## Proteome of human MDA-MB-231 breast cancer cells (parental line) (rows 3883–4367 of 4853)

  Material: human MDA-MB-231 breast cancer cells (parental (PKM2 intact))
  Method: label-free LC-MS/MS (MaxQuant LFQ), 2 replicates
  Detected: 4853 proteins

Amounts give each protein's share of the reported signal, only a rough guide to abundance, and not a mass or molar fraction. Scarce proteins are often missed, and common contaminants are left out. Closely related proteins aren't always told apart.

| rank | symbol | share (ppm) |
| --- | --- | --- |
| 3883 | PDE4DIP | 6.6 |
| 3884 | ZNF280C | 6.6 |
| 3885 | KANK2 | 6.6 |
| 3886 | WIPI2 | 6.6 |
| 3887 | UBR1 | 6.6 |
| 3888 | AAMDC | 6.6 |
| 3889 | SAMD4A | 6.6 |
| 3890 | PPP1R21 | 6.6 |
| 3891 | BDH2 | 6.6 |
| 3892 | XRN1 | 6.6 |
| 3893 | ATP5MC1/ATP5MC2/ATP5MC3 | 6.6 |
| 3894 | GNA15 | 6.5 |
| 3895 | WIPI1 | 6.5 |
| 3896 | KIF20B | 6.5 |
| 3897 | ADAMTS1 | 6.5 |
| 3898 | SMG9 | 6.5 |
| 3899 | ENDOD1 | 6.5 |
| 3900 | TKFC | 6.5 |
| 3901 | DNAAF10 | 6.5 |
| 3902 | USP3 | 6.5 |
| 3903 | OTUD7B | 6.5 |
| 3904 | UCK2 | 6.5 |
| 3905 | PEX5 | 6.5 |
| 3906 | LRRC8D | 6.4 |
| 3907 | LAGE3 | 6.4 |
| 3908 | DNAH2 | 6.4 |
| 3909 | ALDH4A1 | 6.4 |
| 3910 | COX15 | 6.4 |
| 3911 | UBE2J1 | 6.4 |
| 3912 | PTDSS2 | 6.4 |
| 3913 | PLSCR1 | 6.4 |
| 3914 | PPIC | 6.4 |
| 3915 | ECSIT | 6.4 |
| 3916 | ARMC10 | 6.4 |
| 3917 | GCA | 6.4 |
| 3918 | ARL6IP6 | 6.4 |
| 3919 | AKT1 | 6.3 |
| 3920 | TFCP2 | 6.3 |
| 3921 | XXYLT1 | 6.3 |
| 3922 | VPS51 | 6.3 |
| 3923 | TRIP4 | 6.3 |
| 3924 | HARS2 | 6.3 |
| 3925 | MTRES1 | 6.3 |
| 3926 | EDEM3 | 6.3 |
| 3927 | TOM1 | 6.2 |
| 3928 | ATXN7L3B | 6.2 |
| 3929 | OSBPL10 | 6.2 |
| 3930 | PEX14 | 6.2 |
| 3931 | CAMK1/CAMK1D | 6.2 |
| 3932 | KLC4 | 6.2 |
| 3933 | NR2C2AP | 6.2 |
| 3934 | PAK1IP1 | 6.2 |
| 3935 | RABEP1 | 6.2 |
| 3936 | COL12A1 | 6.2 |
| 3937 | EML3 | 6.2 |
| 3938 | PTP4A2/PTP4A1 | 6.1 |
| 3939 | MED4 | 6.1 |
| 3940 | IRF2BPL | 6.1 |
| 3941 | PIPSL | 6.1 |
| 3942 | NSRP1 | 6.1 |
| 3943 | QSOX1 | 6.1 |
| 3944 | CDK5RAP1 | 6.1 |
| 3945 | RETSAT | 6.1 |
| 3946 | UIMC1 | 6.1 |
| 3947 | KEAP1 | 6.1 |
| 3948 | WASH6P/WASHC1 | 6.1 |
| 3949 | GOLGA5 | 6.1 |
| 3950 | SEC22A | 6.1 |
| 3951 | SLC39A10 | 6.1 |
| 3952 | CKAP2 | 6.1 |
| 3953 | WDR89 | 6 |
| 3954 | PPP2R5C | 6 |
| 3955 | ADO | 6 |
| 3956 | ATRX | 6 |
| 3957 | CANT1 | 6 |
| 3958 | RALBP1 | 6 |
| 3959 | TUT1 | 6 |
| 3960 | C17orf75 | 6 |
| 3961 | HMGCL | 6 |
| 3962 | NOP53 | 6 |
| 3963 | CHURC1 | 6 |
| 3964 | CYHR1 | 6 |
| 3965 | SAMD1 | 6 |
| 3966 | GLA | 5.9 |
| 3967 | PEX13 | 5.9 |
| 3968 | ZC3H7B | 5.9 |
| 3969 | LRCH1 | 5.9 |
| 3970 | OTUD4 | 5.9 |
| 3971 | CDH4 | 5.9 |
| 3972 | CDC42EP2 | 5.9 |
| 3973 | SPECC1L | 5.9 |
| 3974 | ARHGAP39 | 5.9 |
| 3975 | NCKIPSD | 5.9 |
| 3976 | CEP97 | 5.9 |
| 3977 | VANGL1 | 5.9 |
| 3978 | LOXL4 | 5.9 |
| 3979 | COG6 | 5.9 |
| 3980 | ARFRP1 | 5.8 |
| 3981 | UPF2 | 5.8 |
| 3982 | LANCL1 | 5.8 |
| 3983 | ANTXR1 | 5.8 |
| 3984 | GPAA1 | 5.8 |
| 3985 | BIRC5 | 5.8 |
| 3986 | BUD13 | 5.8 |
| 3987 | MRFAP1 | 5.8 |
| 3988 | AARS2 | 5.8 |
| 3989 | MTRR | 5.8 |
| 3990 | GABARAPL2 | 5.8 |
| 3991 | VTI1A | 5.7 |
| 3992 | UBE2G1 | 5.7 |
| 3993 | ASCC2 | 5.7 |
| 3994 | MAP2K4 | 5.7 |
| 3995 | CCNY | 5.7 |
| 3996 | XRCC4 | 5.7 |
| 3997 | WIZ | 5.7 |
| 3998 | CHD1L | 5.7 |
| 3999 | COG4 | 5.7 |
| 4000 | HECTD3 | 5.7 |
| 4001 | IRGQ | 5.6 |
| 4002 | ZNF687 | 5.6 |
| 4003 | CDC42BPB | 5.6 |
| 4004 | MED23 | 5.6 |
| 4005 | CD276 | 5.6 |
| 4006 | RNGTT | 5.6 |
| 4007 | PTPRJ | 5.6 |
| 4008 | ARFGEF1 | 5.6 |
| 4009 | CRYBG1 | 5.6 |
| 4010 | THBD | 5.6 |
| 4011 | STAM2 | 5.6 |
| 4012 | ATP11B | 5.6 |
| 4013 | SLC25A19 | 5.6 |
| 4014 | KNOP1 | 5.6 |
| 4015 | TSC2 | 5.6 |
| 4016 | PDE6D | 5.6 |
| 4017 | CCNB1 | 5.5 |
| 4018 | AMPD3 | 5.5 |
| 4019 | TRIP13 | 5.5 |
| 4020 | MYO1D | 5.5 |
| 4021 | YIPF6 | 5.5 |
| 4022 | VAMP2 | 5.5 |
| 4023 | NTPCR | 5.5 |
| 4024 | RBM5 | 5.5 |
| 4025 | NDFIP2 | 5.5 |
| 4026 | STK24 | 5.5 |
| 4027 | TOM1L1 | 5.5 |
| 4028 | MICB | 5.5 |
| 4029 | ZNF346 | 5.5 |
| 4030 | XPO6 | 5.4 |
| 4031 | YIF1A | 5.4 |
| 4032 | C2CD5 | 5.4 |
| 4033 | ARIH2 | 5.4 |
| 4034 | GGT5 | 5.4 |
| 4035 | KIF22 | 5.4 |
| 4036 | ANAPC1 | 5.4 |
| 4037 | TFB1M | 5.4 |
| 4038 | USP19 | 5.4 |
| 4039 | PI4KA | 5.4 |
| 4040 | GMPR | 5.4 |
| 4041 | COG2 | 5.4 |
| 4042 | SNAPIN | 5.4 |
| 4043 | RABL6 | 5.4 |
| 4044 | GALNT3 | 5.3 |
| 4045 | TIMM17A | 5.3 |
| 4046 | USP16 | 5.3 |
| 4047 | COMMD9 | 5.3 |
| 4048 | CSNK1G3 | 5.3 |
| 4049 | HIKESHI | 5.3 |
| 4050 | CENPV | 5.3 |
| 4051 | ABI2 | 5.3 |
| 4052 | TATDN1 | 5.2 |
| 4053 | GXYLT1 | 5.2 |
| 4054 | MTMR1 | 5.2 |
| 4055 | PJA2 | 5.2 |
| 4056 | KATNB1 | 5.2 |
| 4057 | PPP1R11 | 5.2 |
| 4058 | ZZEF1 | 5.2 |
| 4059 | FBXO22 | 5.2 |
| 4060 | MLLT1 | 5.2 |
| 4061 | EMC4 | 5.2 |
| 4062 | FZD6 | 5.2 |
| 4063 | TRIOBP | 5.2 |
| 4064 | PLGRKT | 5.1 |
| 4065 | L2HGDH | 5.1 |
| 4066 | AMFR | 5.1 |
| 4067 | ARMCX1 | 5.1 |
| 4068 | ZFP36L1/ZFP36L2 | 5.1 |
| 4069 | POLR3F | 5.1 |
| 4070 | SUGP1 | 5.1 |
| 4071 | TTF2 | 5.1 |
| 4072 | LENG8 | 5.1 |
| 4073 | DMAP1 | 5.1 |
| 4074 | RAB31 | 5.1 |
| 4075 | NUDT15 | 5.1 |
| 4076 | POLR3B | 5.1 |
| 4077 | CTPS2 | 5.1 |
| 4078 | BAIAP2L1 | 5.1 |
| 4079 | RFX1 | 5.1 |
| 4080 | VPS33A | 5.1 |
| 4081 | PPP6R1 | 5.1 |
| 4082 | AMOTL2 | 5 |
| 4083 | ITPRID2 | 5 |
| 4084 | PEX16 | 5 |
| 4085 | CD40 | 5 |
| 4086 | ANAPC16 | 5 |
| 4087 | DDX19A | 5 |
| 4088 | IQSEC2 | 5 |
| 4089 | NEPRO | 5 |
| 4090 | TRIM26 | 5 |
| 4091 | AFTPH | 5 |
| 4092 | ULBP2/RAET1G/RAET1L | 5 |
| 4093 | GEMIN2 | 5 |
| 4094 | PDXDC1 | 5 |
| 4095 | EVI2B | 5 |
| 4096 | LZTFL1 | 5 |
| 4097 | YTHDC2 | 5 |
| 4098 | STAT5B/STAT5A | 5 |
| 4099 | ATG16L1 | 5 |
| 4100 | PHRF1 | 5 |
| 4101 | HDAC3 | 5 |
| 4102 | TOP3A | 5 |
| 4103 | SMARCA2 | 5 |
| 4104 | MAU2 | 5 |
| 4105 | RCC1L | 5 |
| 4106 | NMT2 | 5 |
| 4107 | MED14 | 5 |
| 4108 | ANKMY2 | 5 |
| 4109 | CLCN3 | 5 |
| 4110 | HSD17B7 | 5 |
| 4111 | DHX32 | 4.9 |
| 4112 | MOCS2 | 4.9 |
| 4113 | SLU7 | 4.9 |
| 4114 | CHMP4A | 4.9 |
| 4115 | RPP30 | 4.9 |
| 4116 | AIDA | 4.9 |
| 4117 | MGAT2 | 4.9 |
| 4118 | LRRC8A | 4.9 |
| 4119 | CUL7 | 4.8 |
| 4120 | CCDC43 | 4.8 |
| 4121 | ZFAND6 | 4.8 |
| 4122 | VIPAS39 | 4.8 |
| 4123 | ORC2 | 4.8 |
| 4124 | CRABP2 | 4.8 |
| 4125 | BRAT1 | 4.8 |
| 4126 | TCF25 | 4.8 |
| 4127 | VPS11 | 4.8 |
| 4128 | HDAC6 | 4.8 |
| 4129 | STOM | 4.8 |
| 4130 | PPP4R3B | 4.8 |
| 4131 | TBPL1 | 4.8 |
| 4132 | MRPL22 | 4.8 |
| 4133 | WDFY3 | 4.8 |
| 4134 | PIP4K2C | 4.8 |
| 4135 | MRPL42 | 4.8 |
| 4136 | ACTR5 | 4.8 |
| 4137 | BICD1 | 4.8 |
| 4138 | HIF1AN | 4.8 |
| 4139 | TAF10 | 4.8 |
| 4140 | ELMOD2 | 4.7 |
| 4141 | TRIM47 | 4.7 |
| 4142 | SIPA1 | 4.7 |
| 4143 | MPLKIP | 4.7 |
| 4144 | GRIPAP1 | 4.7 |
| 4145 | SEZ6L2 | 4.7 |
| 4146 | FRMD8 | 4.7 |
| 4147 | TGFBR1 | 4.6 |
| 4148 | NBAS | 4.6 |
| 4149 | PAXBP1 | 4.6 |
| 4150 | USP11 | 4.6 |
| 4151 | AHR | 4.6 |
| 4152 | TTI2 | 4.6 |
| 4153 | PIP4P1 | 4.6 |
| 4154 | OVCA2 | 4.6 |
| 4155 | FNDC1 | 4.6 |
| 4156 | ZEB1 | 4.6 |
| 4157 | ZWILCH | 4.6 |
| 4158 | TBC1D5 | 4.6 |
| 4159 | ISG20L2 | 4.6 |
| 4160 | PDSS1 | 4.6 |
| 4161 | SRPK2 | 4.5 |
| 4162 | AGRN | 4.5 |
| 4163 | EXOC8 | 4.5 |
| 4164 | METTL14 | 4.5 |
| 4165 | STBD1 | 4.5 |
| 4166 | PPP3CB | 4.5 |
| 4167 | FLAD1 | 4.5 |
| 4168 | RPUSD2 | 4.5 |
| 4169 | C19orf53 | 4.5 |
| 4170 | GPN3 | 4.5 |
| 4171 | PEX11B | 4.5 |
| 4172 | PLD1 | 4.5 |
| 4173 | TMF1 | 4.5 |
| 4174 | WWTR1 | 4.5 |
| 4175 | ZNHIT6 | 4.5 |
| 4176 | RBM48 | 4.4 |
| 4177 | COX11 | 4.4 |
| 4178 | ZNF830 | 4.4 |
| 4179 | SMC6 | 4.4 |
| 4180 | FAM120C | 4.4 |
| 4181 | SMC5 | 4.4 |
| 4182 | EP300/CREBBP | 4.4 |
| 4183 | HEXA | 4.4 |
| 4184 | ZGPAT | 4.4 |
| 4185 | CHCHD6 | 4.4 |
| 4186 | AP1G2 | 4.4 |
| 4187 | SGPP1 | 4.4 |
| 4188 | NUF2 | 4.4 |
| 4189 | MORF4L2 | 4.4 |
| 4190 | RPS6KA4 | 4.4 |
| 4191 | SNAPC1 | 4.4 |
| 4192 | PHYHD1 | 4.4 |
| 4193 | STING1 | 4.3 |
| 4194 | RABGGTA | 4.3 |
| 4195 | MAPK8 | 4.3 |
| 4196 | STX10 | 4.3 |
| 4197 | SCO2 | 4.3 |
| 4198 | CD99L2 | 4.3 |
| 4199 | PHAX | 4.3 |
| 4200 | GALNT6 | 4.3 |
| 4201 | ALG3 | 4.3 |
| 4202 | HACD2 | 4.3 |
| 4203 | SLC35F6 | 4.3 |
| 4204 | PANK4 | 4.3 |
| 4205 | SCAF8 | 4.3 |
| 4206 | CFAP298 | 4.3 |
| 4207 | EXOC6B | 4.3 |
| 4208 | UCKL1 | 4.3 |
| 4209 | SPAG7 | 4.2 |
| 4210 | LAMTOR2 | 4.2 |
| 4211 | TACC3 | 4.2 |
| 4212 | MASTL | 4.2 |
| 4213 | NDC80 | 4.2 |
| 4214 | EHF/ELF3 | 4.2 |
| 4215 | FBXO7 | 4.2 |
| 4216 | PRKAB2 | 4.2 |
| 4217 | SRCAP | 4.2 |
| 4218 | DENND10/DENND10P1 | 4.1 |
| 4219 | TNFRSF10A | 4.1 |
| 4220 | COA4 | 4.1 |
| 4221 | RILPL1 | 4.1 |
| 4222 | CSF2RA | 4.1 |
| 4223 | ABHD5 | 4.1 |
| 4224 | POLR3E | 4.1 |
| 4225 | PNKP | 4.1 |
| 4226 | INTS5 | 4.1 |
| 4227 | TRAPPC2B/TRAPPC2 | 4.1 |
| 4228 | EPHX4 | 4.1 |
| 4229 | ENPP4 | 4.1 |
| 4230 | LYRM4 | 4.1 |
| 4231 | MED17 | 4.1 |
| 4232 | GLT8D1 | 4.1 |
| 4233 | ZHX2 | 4.1 |
| 4234 | TRIM24 | 4.1 |
| 4235 | LRSAM1 | 4.1 |
| 4236 | YIF1B | 4.1 |
| 4237 | ARMH3 | 4.1 |
| 4238 | MRPL10 | 4.1 |
| 4239 | EZH2 | 4 |
| 4240 | RABL3 | 4 |
| 4241 | ARMC1 | 4 |
| 4242 | FAM111A | 4 |
| 4243 | IGF1R | 4 |
| 4244 | SIRT5 | 4 |
| 4245 | GALNS | 4 |
| 4246 | CDKN1B | 4 |
| 4247 | TNFAIP3 | 4 |
| 4248 | ANAPC10 | 4 |
| 4249 | TANC2 | 4 |
| 4250 | CRBN | 4 |
| 4251 | SLC30A9 | 4 |
| 4252 | SEMA7A | 4 |
| 4253 | RIPK1 | 3.9 |
| 4254 | TFB2M | 3.9 |
| 4255 | EPDR1 | 3.9 |
| 4256 | MED19 | 3.9 |
| 4257 | SLC35F2 | 3.9 |
| 4258 | LRRFIP2 | 3.9 |
| 4259 | GINS4 | 3.9 |
| 4260 | TBC1D2 | 3.9 |
| 4261 | TUT7 | 3.9 |
| 4262 | GNB1L | 3.9 |
| 4263 | POP7 | 3.9 |
| 4264 | KIF3A | 3.9 |
| 4265 | PYGO2 | 3.9 |
| 4266 | PPP1R16A | 3.9 |
| 4267 | ALKBH1 | 3.9 |
| 4268 | OASL | 3.9 |
| 4269 | CCZ1/CCZ1B | 3.9 |
| 4270 | OTUD6B | 3.8 |
| 4271 | GCC2 | 3.8 |
| 4272 | ATP6V0A1 | 3.8 |
| 4273 | NSUN4 | 3.8 |
| 4274 | CRELD1 | 3.8 |
| 4275 | TSC22D1 | 3.8 |
| 4276 | VPS13A | 3.8 |
| 4277 | DENND4A | 3.8 |
| 4278 | GPAT4 | 3.8 |
| 4279 | KIF14 | 3.8 |
| 4280 | JUNB | 3.8 |
| 4281 | QNG1 | 3.8 |
| 4282 | ATF7IP | 3.8 |
| 4283 | EXOC3 | 3.8 |
| 4284 | TRAPPC11 | 3.8 |
| 4285 | IFI35 | 3.8 |
| 4286 | ARMCX2 | 3.8 |
| 4287 | MINK1 | 3.8 |
| 4288 | MED12 | 3.8 |
| 4289 | ANKRD28 | 3.8 |
| 4290 | PI4KB | 3.7 |
| 4291 | SPIN1 | 3.7 |
| 4292 | GPR108 | 3.7 |
| 4293 | TRAPPC12 | 3.7 |
| 4294 | MMAB | 3.7 |
| 4295 | RMND5A | 3.7 |
| 4296 | UXS1 | 3.7 |
| 4297 | MYO10 | 3.7 |
| 4298 | DDX59 | 3.7 |
| 4299 | DHX37 | 3.7 |
| 4300 | NADSYN1 | 3.7 |
| 4301 | TAF5 | 3.7 |
| 4302 | SURF6 | 3.7 |
| 4303 | DMAC2L | 3.7 |
| 4304 | EPG5 | 3.7 |
| 4305 | ARNT | 3.7 |
| 4306 | SLC25A15 | 3.7 |
| 4307 | RAPGEF6 | 3.6 |
| 4308 | MED27 | 3.6 |
| 4309 | CRELD2 | 3.6 |
| 4310 | TMEM87B | 3.6 |
| 4311 | ASCC1 | 3.6 |
| 4312 | TERF2 | 3.6 |
| 4313 | POLE2 | 3.6 |
| 4314 | FAM120B | 3.6 |
| 4315 | TOR1A | 3.6 |
| 4316 | NTAQ1 | 3.6 |
| 4317 | ASAP2 | 3.6 |
| 4318 | CLN6 | 3.6 |
| 4319 | CENPH | 3.5 |
| 4320 | OXSM | 3.5 |
| 4321 | PIP5K1A | 3.5 |
| 4322 | TAF8 | 3.5 |
| 4323 | TMEM201 | 3.5 |
| 4324 | WFS1 | 3.5 |
| 4325 | USP13 | 3.5 |
| 4326 | TAB1 | 3.5 |
| 4327 | UEVLD | 3.5 |
| 4328 | MGAT1 | 3.5 |
| 4329 | VPS39 | 3.5 |
| 4330 | LMBRD2 | 3.5 |
| 4331 | IKBKB | 3.5 |
| 4332 | CTSL | 3.5 |
| 4333 | MOCS3 | 3.5 |
| 4334 | SURF1 | 3.5 |
| 4335 | EFEMP1 | 3.5 |
| 4336 | CYRIA | 3.5 |
| 4337 | RNF214 | 3.5 |
| 4338 | RAB43 | 3.5 |
| 4339 | CRIPT | 3.5 |
| 4340 | ZHX3 | 3.5 |
| 4341 | POLR3A | 3.4 |
| 4342 | ATP6V1F | 3.4 |
| 4343 | CHD8 | 3.4 |
| 4344 | NRP2 | 3.4 |
| 4345 | RNF168 | 3.4 |
| 4346 | CDK5 | 3.4 |
| 4347 | DAPK3 | 3.4 |
| 4348 | DSCC1 | 3.4 |
| 4349 | MIB1 | 3.4 |
| 4350 | TOR1B | 3.4 |
| 4351 | ZC3H13 | 3.4 |
| 4352 | ARHGEF10 | 3.4 |
| 4353 | DHX57 | 3.4 |
| 4354 | COQ5 | 3.4 |
| 4355 | TIMP3 | 3.4 |
| 4356 | MCM3AP | 3.4 |
| 4357 | RSRC1 | 3.4 |
| 4358 | ABLIM3 | 3.4 |
| 4359 | HTT | 3.4 |
| 4360 | GTF3C5 | 3.4 |
| 4361 | CDC16 | 3.4 |
| 4362 | SPAG1 | 3.3 |
| 4363 | PMF1 | 3.3 |
| 4364 | GDAP2 | 3.3 |
| 4365 | TNRC6B | 3.3 |
| 4366 | WWC1 | 3.3 |
| 4367 | NDUFAF7 | 3.3 |